Os03g0333300 (Os03g0333300 protein) in Oryza sativa

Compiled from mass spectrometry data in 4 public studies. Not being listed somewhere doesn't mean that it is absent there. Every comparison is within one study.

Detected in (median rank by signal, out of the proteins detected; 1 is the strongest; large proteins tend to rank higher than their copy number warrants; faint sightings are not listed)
seed — rank 640 of 6000 (1 study)
leaf — rank 1400 of 7700 (2 studies, 1200 to 1600)
cultured cells — rank 1200 of 1900 (1 study)
seedling — rank 2000 of 4200 (1 study)

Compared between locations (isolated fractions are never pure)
Oryza sativa | seed vs leaf | 3.4x higher (n=3)